Title: Anti-HA pull-down of Gid8-3HA from Candida albicans cells without copper compared with an untagged strain

Gid8 is a scaffolding subunit of the GID E3 ubiquitin ligase, linking the catalytic RING-containing subunits with the adaptor and the substrate receptors Gid4 or Gid11. Gid8 carrying a triple HA tag was immunoprecipitated from Candida albicans cells grown without added copper and compared with anti-HA pull-downs from an untagged strain. Enriched proteins indicate which GID subunits assemble around Gid8.

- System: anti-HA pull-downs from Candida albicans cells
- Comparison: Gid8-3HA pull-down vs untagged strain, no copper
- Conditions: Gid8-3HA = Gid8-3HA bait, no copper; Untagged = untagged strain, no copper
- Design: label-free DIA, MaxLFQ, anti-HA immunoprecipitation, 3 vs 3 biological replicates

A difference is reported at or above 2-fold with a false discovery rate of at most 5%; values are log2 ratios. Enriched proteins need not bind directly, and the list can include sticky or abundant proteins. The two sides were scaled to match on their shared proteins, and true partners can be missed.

Of 4086 proteins compared, 9 were enriched.

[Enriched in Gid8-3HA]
- Ca22chr1A_C: +8.9, 3/3 agree
- VID24: +8.7, 3/3 agree
- GID7: +8.3, 3/3 agree
- GID8: +8.2, 3/3 agree
- VID30(GID1): +8.2, 3/3 agree
- FYV10 (Protein FYV10): +7.9, 3/3 agree
- RMD5(GID2): +7.7, 3/3 agree
- CAALFM_CR01090WA (Uncharacterized protein): +7.4, 3/3 agree
- CAT2 (Carnitine O-acetyltransferase, mitochondrial): +5.3, 3/3 agree

Gid8 brings down the scaffold VID30 (Gid1), the RING subunits RMD5 (Gid2) and FYV10 (Gid9), GID7 and the substrate receptor VID24, outlining a largely complete GID complex. The mitochondrial carnitine acetyltransferase CAT2 is also enriched, though far less than the core subunits.